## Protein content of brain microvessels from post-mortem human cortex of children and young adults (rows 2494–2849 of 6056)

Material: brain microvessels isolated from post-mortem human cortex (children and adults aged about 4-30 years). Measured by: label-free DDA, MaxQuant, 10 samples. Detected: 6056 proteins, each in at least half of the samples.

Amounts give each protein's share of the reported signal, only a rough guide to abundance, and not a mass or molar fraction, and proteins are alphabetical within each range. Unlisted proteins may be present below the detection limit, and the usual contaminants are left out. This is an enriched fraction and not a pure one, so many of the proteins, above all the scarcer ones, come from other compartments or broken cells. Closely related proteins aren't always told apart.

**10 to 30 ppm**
Alanine--tRNA ligase, mitochondrial (AARS2); ATP-binding cassette sub-family C member 9 (ABCC9); ATP-binding cassette sub-family E member 1 (ABCE1); Acetyl-CoA acetyltransferase, cytosolic (ACAT2); Angiotensin-converting enzyme (ACE); Malonate--CoA ligase ACSF3, mitochondrial (ACSF3); Actin-like protein 6A (ACTL6A); Activin receptor type-1-like (ACVRL1); ADP-dependent glucokinase (ADPGK); Actin filament-associated protein 1-like 1 (AFAP1L1); Arf-GAP with GTPase, ANK repeat and PH domain-containing protein 2 (AGAP2); Protein argonaute-2 (AGO2); Allograft inflammatory factor 1-like (AIF1L); Ankyrin repeat and SAM domain-containing protein 1A (ANKS1A); Ankyrin repeat and sterile alpha motif domain-containing protein 1B (ANKS1B); Amyloid-beta A4 precursor protein-binding family A member 1 (APBA1).
Amyloid beta precursor like protein 1 (APLP1); Apolipoprotein A-IV (APOA4); Apolipoprotein L3 (APOL3); MICOS complex subunit MIC26 (APOO); Aquaporin-1 (AQP1); Arf-GAP with Rho-GAP domain, ANK repeat and PH domain-containing protein 1 (ARAP1); Arf-GAP with Rho-GAP domain, ANK repeat and PH domain-containing protein 3 (ARAP3); Rho GTPase-activating protein 35 (ARHGAP35); Rho guanine nucleotide exchange factor 10 (ARHGEF10); ADP-ribosylation factor-like protein 15 (ARL15); ADP-ribosylation factor-like protein 2 (ARL2); ADP-ribosylation factor-like protein 3 (ARL3); Autophagy-related protein 9A (ATG9A); Transcriptional regulator ATRX (ATRX); Late secretory pathway protein AVL9 homolog (AVL9); Flavin reductase (NADPH) (BLVRB).
Butyrophilin subfamily 3 member A3 (BTN3A3); eIF5-mimic protein 2 (BZW1); Phospholipid transfer protein C2CD2L (C2CD2L); Voltage-dependent calcium channel subunit alpha-2/delta-2 (CACNA2D2); Caspase recruitment domain-containing protein 19 (CARD19); E3 ubiquitin-protein ligase CBL (CBL); Cerebellin-1 (CBLN1); Chromobox protein homolog 5 (CBX5); Coiled-coil and C2 domain-containing protein 1A (CC2D1A); Coiled-coil domain-containing protein 127 (CCDC127); CD2-associated protein (CD2AP); Complement decay-accelerating factor (CD55); Centromere protein V (CENPV); MICOS complex subunit MIC25 (CHCHD6); Chitinase domain-containing protein 1 (CHID1); Cytosolic iron-sulfur assembly component 2B (CIAO2B).
Cold-inducible RNA-binding protein (CIRBP); Chloride channel CLIC-like protein 1 (CLCC1); H(+)/Cl(-) exchange transporter 7 (CLCN7); Chloride intracellular channel protein 1 (CLIC1); Chloride intracellular channel protein 2 (CLIC2); Calponin-2 (CNN2); Protein canopy homolog 2 (CNPY2); COP9 signalosome complex subunit 6 (COPS6); Cytochrome c oxidase assembly protein COX20, mitochondrial (COX20); Copine-5 (CPNE5); Cleavage and polyadenylation specificity factor subunit 7 (CPSF7); Cyclic AMP-responsive element-binding protein 1 (CREB1); Adapter molecule crk (CRK); Crooked neck-like protein 1 (CRNKL1); C-terminal-binding protein 2 (CTBP2); Cytochrome b-245 chaperone 1 (CYBC1).
Sterol 26-hydroxylase, mitochondrial (CYP27A1); Cytochrome P450 2U1 (CYP2U1); Cytochrome P450 4X1 (CYP4X1); Cysteine-rich and transmembrane domain-containing protein 1 (CYSTM1); DDB1- and CUL4-associated factor 7 (DCAF7); Dephospho-CoA kinase domain-containing protein (DCAKD); Triacylglycerol hydrolase DDHD2 (DDHD2); Probable ATP-dependent RNA helicase DDX60 (DDX60); Sphingolipid delta(4)-desaturase/C4-monooxygenase DES2 (DEGS2); DENN domain-containing protein 3 (DENND3); Deoxyribose-phosphate aldolase (DERA); ATP-dependent DNA/RNA helicase DHX36 (DHX36); Pre-mRNA-splicing factor ATP-dependent RNA helicase PRP16 (DHX38); Disks large homolog 3 (DLG3); DnaJ homolog subfamily A member 3, mitochondrial (DNAJA3); DNA (cytosine-5)-methyltransferase 1 (DNMT1).
5-hydroxymethyl-dUMP N-hydrolase (DNPH1); Dedicator of cytokinesis protein 7 (DOCK7); UDP-N-acetylglucosamine--dolichyl-phosphate N-acetylglucosaminephosphotransferase (DPAGT1); Zinc finger protein ubi-d4 (DPF2); Inactive dipeptidyl peptidase 10 (DPP10); E3 ubiquitin-protein ligase DTX3L (DTX3L); Endothelin-converting enzyme 1 (ECE1); Enoyl-CoA delta isomerase 2 (ECI2); Proteasome adapter and scaffold protein ECM29 (ECPAS); Selenocysteine-specific elongation factor (EEFSEC); Protein EFR3 homolog A (EFR3A); Engulfment and cell motility protein 2 (ELMO2); Elongator complex protein 1 (ELP1); Elongator complex protein 3 (ELP3); ER membrane protein complex subunit 2 (EMC2); ER membrane protein complex subunit 3 (EMC3).
Endoplasmic reticulum membrane protein complex subunit 7 (EMC7); Ephrin type-A receptor 4 (EPHA4); Electron transfer flavoprotein subunit beta (ETFB); Protocadherin Fat 3 (FAT3); Filamin-binding LIM protein 1 (FBLIM1); RNA 2'-O-methyltransferase FBLL1 (FBLL1); F-box/LRR-repeat protein 16 (FBXL16); F-box only protein 7 (FBXO7); F-BAR domain only protein 2 (FCHO2); Ferrochelatase, mitochondrial (FECH); Filamin A-interacting protein 1-like (FILIP1L); Fragile X messenger ribonucleoprotein 1 (FMR1); Fibronectin type III and SPRY domain-containing protein 1 (FSD1); RNA-binding protein FXR2 (FXR2); FXYD domain-containing ion transport regulator 6 (FXYD6); FYVE and coiled-coil domain-containing protein 1 (FYCO1).
Glucose-6-phosphate 1-dehydrogenase (G6PD); Gamma-aminobutyric acid receptor subunit beta-2 (GABRB2); H/ACA ribonucleoprotein complex subunit 1 (GAR1); Golgi-specific brefeldin A-resistance guanine nucleotide exchange factor 1 (GBF1); Ganglioside-induced differentiation-associated protein 1-like 1 (GDAP1L1); Vitamin K-dependent gamma-carboxylase (GGCX); Growth hormone-inducible transmembrane protein (GHITM); Golgi-associated plant pathogenesis-related protein 1 (GLIPR2); Glutaredoxin-3 (GLRX3); Guanine nucleotide-binding protein G(I)/G(S)/G(O) subunit gamma-11 (GNG11); Golgin subfamily A member 3 (GOLGA3); Golgin subfamily B member 1 (GOLGB1); Golgi SNAP receptor complex member 2 (GOSR2); GPI-anchor transamidase component GPAA1 (GPAA1); Glycerol-3-phosphate dehydrogenase 1-like protein (GPD1L); Glycogen synthase kinase-3 beta (GSK3B).
Glutathione reductase, mitochondrial (GSR); GTP-binding protein 1 (GTPBP1); Histone H1.3 (H1-3); Holocytochrome c-type synthase (HCCS); Histone deacetylase 2 (HDAC2); Protein deacetylase HDAC6 (HDAC6); E3 ubiquitin-protein ligase HECTD3 (HECTD3); Protein HGH1 homolog (HGH1); Adenosine 5'-monophosphoramidase HINT1 (HINT1); Adenosine 5'-monophosphoramidase HINT3 (HINT3); HLA class II histocompatibility antigen, DRB1 beta chain (HLA-DRB1); Neuron-specific calcium-binding protein hippocalcin (HPCA); HCLS1-binding protein 3 (HS1BP3); Hydroxysteroid dehydrogenase-like protein 2 (HSDL2); 17S U2 SnRNP complex component HTATSF1 (HTATSF1); Immediate early response 3-interacting protein 1 (IER3IP1).
Interferon-induced helicase C domain-containing protein 1 (IFIH1); Immunoglobulin heavy constant gamma 3 (IGHG3); Immunoglobulin superfamily member 21 (IGSF21); Inositol polyphosphate 4-phosphatase type II (INPP4B); Inositol polyphosphate 5-phosphatase K (INPP5K); Phosphatidylinositol 3,4,5-trisphosphate 5-phosphatase 2 (INPPL1); Immunity-related GTPase family Q protein (IRGQ); Integrin alpha-IIb (ITGA2B); Integrin alpha-8 (ITGA8); Inositol 1,4,5-trisphosphate-gated calcium channel ITPR2 (ITPR2); KN motif and ankyrin repeat domain-containing protein 1 (KANK1); KAT8 regulatory NSL complex subunit 3 (KANSL3); Serine beta-lactamase-like protein LACTB, mitochondrial (LACTB); Cytosol aminopeptidase (LAP3); Leucine-rich repeat LGI family member 4 (LGI4); LHFPL tetraspan subfamily member 2 protein (LHFPL2).
Protein lin-7 homolog A (LIN7A); LIM and cysteine-rich domains protein 1 (LMCD1); Lipase maturation factor 1 (LMF1); Apolipoprotein(a) (LPA); Alpha-2-macroglobulin receptor-associated protein (LRPAP1); Protein LSM14 homolog A (LSM14A); Latent-transforming growth factor beta-binding protein 1 (LTBP1); Lactotransferrin (LTF); Leucine zipper protein 1 (LUZP1); MAP kinase-activating death domain protein (MADD); Dual specificity mitogen-activated protein kinase kinase 4 (MAP2K4); Serine/threonine-protein kinase MARK2 (MARK2); Mitochondrial antiviral-signaling protein (MAVS); Methylcrotonoyl-CoA carboxylase subunit alpha, mitochondrial (MCCC1); Multiple coagulation factor deficiency protein 2 (MCFD2); Malignant T-cell-amplified sequence 1 (MCTS1/MCTS2).
NADP-dependent malic enzyme, mitochondrial (ME3); Melanoma inhibitory activity protein 2 (MIA2); ER membrane protein complex subunit 5 (MMGT1); Matrix metalloproteinase-28 (MMP28); Mitochondrial inner membrane protein Mpv17 (MPV17); RNA-binding protein Musashi homolog 2 (MSI2); ATP synthase F(0) complex subunit 8 (MT-ATP8); NADH-ubiquinone oxidoreductase chain 2 (MT-ND2); Myb-binding protein 1A (MYBBP1A); Myc target protein 1 (MYCT1); Rab effector MyRIP (MYRIP); NADH dehydrogenase [ubiquinone] 1 alpha subcomplex assembly factor 2 (NDUFAF2); NADH dehydrogenase [ubiquinone] flavoprotein 3, mitochondrial (NDUFV3); Nuclear factor 1 A-type (NFIA); Nuclear factor 1 X-type (NFIX); NHS-like protein 2 (NHSL2).
Protein NipSnap homolog 3A (NIPSNAP3A); Glycylpeptide N-tetradecanoyltransferase 1 (NMT1); NPC intracellular cholesterol transporter 1 (NPC1); Probable aminopeptidase NPEPL1 (NPEPL1); Neuronal pentraxin receptor (NPTXR); Neurogranin (NRGN); RNA cytosine C(5)-methyltransferase NSUN2 (NSUN2); Nucleobindin-2 (NUCB2); Protein numb homolog (NUMB); Nuclear pore complex protein Nup107 (NUP107); Nucleoporin NUP188 (NUP188); Nuclear pore complex protein Nup214 (NUP214); Nuclear pore glycoprotein p62 (NUP62); Nuclear pore complex protein Nup88 (NUP88); OCIA domain-containing protein 2 (OCIAD2); Optic atrophy 3 protein (OPA3).
P2Y purinoceptor 12 (P2RY12); Prolyl 4-hydroxylase subunit alpha-1 (P4HA1); Protein kinase C and casein kinase substrate in neurons protein 3 (PACSIN3); Polyadenylate-binding protein-interacting protein 1 (PAIP1); Beta-parvin (PARVB); cGMP-inhibited 3',5'-cyclic phosphodiesterase 3A (PDE3A); Pyruvate dehydrogenase protein X component, mitochondrial (PDHX); PDZ and LIM domain protein 3 (PDLIM3); Peroxisomal biogenesis factor 19 (PEX19); Peroxisomal targeting signal 1 receptor (PEX5); Geranylgeranyl transferase type-1 subunit beta (PGGT1B); 6-phosphogluconolactonase (PGLS); Phosphoglucomutase-1 (PGM1); PHD finger-like domain-containing protein 5A (PHF5A); PH-interacting protein (PHIP); Phosphoinositide 3-kinase regulatory subunit 4 (PIK3R4).
Phosphatidylinositol transfer protein alpha isoform (PITPNA); Phospholipase A-2-activating protein (PLAA); 5'-3' exonuclease PLD3 (PLD3); Phospholipid phosphatase 3 (PLPP3); Phospholipid scramblase 3 (PLSCR3); Phospholipid scramblase 4 (PLSCR4); Polyribonucleotide nucleotidyltransferase 1, mitochondrial (PNPT1); Podocan (PODN); GDP-fucose protein O-fucosyltransferase 1 (POFUT1); Protein O-linked-mannose beta-1,4-N-acetylglucosaminyltransferase 2 (POMGNT2); Serum paraoxonase/arylesterase 1 (PON1); Protein-serine O-palmitoleoyltransferase porcupine (PORCN); PTPRF interacting protein alpha 1 (PPFIA1); Liprin-alpha-2 (PPFIA2); Inositol hexakisphosphate and diphosphoinositol-pentakisphosphate kinase 2 (PPIP5K2); Protein phosphatase 1F (PPM1F).
RelA-associated inhibitor (PPP1R13L); Protein phosphatase 1 regulatory subunit 7 (PPP1R7); Neurabin-2 (PPP1R9B); Serine/threonine-protein phosphatase 6 catalytic subunit (PPP6C); Serine/threonine-protein phosphatase 6 regulatory subunit 1 (PPP6R1); 5'-AMP-activated protein kinase subunit beta-1 (PRKAB1); Protein PRRC1 (PRRC1); Serine protease 23 (PRSS23); Proteasome subunit alpha type-2 (PSMA2); Proteasome subunit beta type-1 (PSMB1); Proteasome subunit beta type-4 (PSMB4); Proteasome activator complex subunit 1 (PSME1); Phosphatidylserine synthase 2 (PTDSS2); Phosphatidylglycerophosphatase and protein-tyrosine phosphatase 1 (PTPMT1); Tyrosine-protein phosphatase non-receptor type 1 (PTPN1); Pyrroline-5-carboxylate reductase 3 (PYCR3).
Dihydropteridine reductase (QDPR); Ras-related protein Rab-22A (RAB22A); Ras-related protein Rab-23 (RAB23); Ras-related protein Rab-4B (RAB4B); Guanine nucleotide exchange factor MSS4 (RABIF); Ras-specific guanine nucleotide-releasing factor 2 (RASGRF2); RB1-inducible coiled-coil protein 1 (RB1CC1); RNA-binding protein 10 (RBM10); RNA-binding protein 12B (RBM12B); Reelin (RELN); Receptor-interacting serine/threonine-protein kinase 1 (RIPK1); Replication protein A 70 kDa DNA-binding subunit (RPA1); Regulatory-associated protein of mTOR (RPTOR); Ras-related GTP-binding protein C (RRAGC); SUMO-activating enzyme subunit 1 (SAE1); Secretory carrier-associated membrane protein 3 (SCAMP3).
Stearoyl-CoA desaturase 5 (SCD5); Secretogranin-2 (SCG2); Secernin-1 (SCRN1); Succinate dehydrogenase [ubiquinone] cytochrome b small subunit, mitochondrial (SDHD); Protein transport protein Sec23B (SEC23B); Methanethiol oxidase (SELENBP1); Selenoprotein F (SELENOF); Alpha-1-antitrypsin (SERPINA1); Serpin B6 (SERPINB6); Alpha-2-antiplasmin (SERPINF2); Splicing factor 3A subunit 2 (SF3A2); Splicing factor 3B subunit 5 (SF3B5); Beta-sarcoglycan (SGCB); Paired amphipathic helix protein Sin3a (SIN3A); Thiamine transporter 2 (SLC19A3); Mitochondrial outer membrane protein SLC25A46 (SLC25A46).
Equilibrative nucleoside transporter 1 (SLC29A1); SLC35A4 upstream open reading frame protein (SLC35A4); Sodium/calcium exchanger 1 (SLC8A1); SAFB-like transcription modulator (SLTM); Structural maintenance of chromosomes flexible hinge domain-containing protein 1 (SMCHD1); Beta-synuclein (SNCB); Son of sevenless homolog 1 (SOS1); Spartin (SPART); Signal peptidase complex subunit 1 (SPCS1); Serine racemase (SRR); Serine/arginine-rich splicing factor 5 (SRSF5); Sarcospan (SSPN); Cohesin subunit SA-2 (STAG2); Serine/threonine-protein kinase 24 (STK24); Serine/threonine-protein kinase 38-like (STK38L); Striatin-3 (STRN3).
Striatin-4 (STRN4); Syntaxin-16 (STX16); Syntaxin-8 (STX8); Syntaxin-binding protein 5 (STXBP5); Small ubiquitin-related modifier 2 (SUMO2); Transcription elongation factor SPT5 (SUPT5H); Switch-associated protein 70 (SWAP70); Synapsin-3 (SYN3); F-box-like/WD repeat-containing protein TBL1XR1 (TBL1XR1); V-type proton ATPase 116 kDa subunit a 3 (TCIRG1); Telomeric repeat-binding factor 2-interacting protein 1 (TERF2IP); Testis-expressed protein 10 (TEX10); Alpha-globin transcription factor CP2 (TFCP2); Mitochondrial import inner membrane translocase subunit Tim13 (TIMM13); Mitochondrial import inner membrane translocase subunit Tim29 (TIMM29); Mitochondrial import inner membrane translocase subunit TIM50 (TIMM50).
Delta(14)-sterol reductase TM7SF2 (TM7SF2); Transmembrane 9 superfamily member 1 (TM9SF1); Transmembrane protein 11, mitochondrial (TMEM11); Transmembrane protein 14C (TMEM14C); Transmembrane protein with metallophosphoesterase domain (TMPPE); Protein O-mannosyl-transferase TMTC3 (TMTC3); Transportin-3 (TNPO3); Mitochondrial import receptor subunit TOM40B (TOMM40L); Mitochondrial import receptor subunit TOM5 homolog (TOMM5); Tripeptidyl-peptidase 2 (TPP2); Tumor necrosis factor receptor type 1-associated DEATH domain protein (TRADD); Transformation/transcription domain-associated protein (TRRAP); TSC22 domain family protein 3 (TSC22D3); Thioredoxin domain-containing protein 12 (TXNDC12); Ubiquilin-2 (UBQLN2); UBX domain-containing protein 1 (UBXN1).
UBX domain-containing protein 4 (UBXN4); UTP--glucose-1-phosphate uridylyltransferase (UGP2); Ubiquitin carboxyl-terminal hydrolase 14 (USP14); Ubiquitin carboxyl-terminal hydrolase 39 (USP39); Deubiquitinating protein VCPIP1 (VCPIP1); vitamin-K-epoxide reductase (warfarin-sensitive) (VKORC1L1); Intermembrane lipid transfer protein VPS13A (VPS13A); Vacuolar protein sorting-associated protein 26A (VPS26A); Vacuolar protein sorting-associated protein 26B (VPS26B); Vam6/Vps39-like protein (VPS39); WW domain-binding protein 2 (WBP2); WD repeat-containing protein 44 (WDR44); WD repeat domain phosphoinositide-interacting protein 3 (WDR45B); WD repeat-containing protein 81 (WDR81); Protein YIF1B (YIF1B); Protein YIPF5 (YIPF5).
YLP motif-containing protein 1 (YLPM1); Transcriptional repressor protein YY1 (YY1); E3 ubiquitin-protein ligase ZFP91 (ZFP91); Zinc finger RNA-binding protein (ZFR).